== Glycine max LOC100789786 (Chlorophyll a-b binding protein, chloroplastic) ==

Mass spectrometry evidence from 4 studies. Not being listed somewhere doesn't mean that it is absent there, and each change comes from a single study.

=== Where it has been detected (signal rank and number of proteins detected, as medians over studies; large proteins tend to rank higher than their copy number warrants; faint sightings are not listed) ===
leaf (Glycine max with Tetranychus urticae)  #67 of 840 (1 study)
leaf  #170 of 1900 (3 studies, 79 to 460)
root  #970 of 5500 (1 study)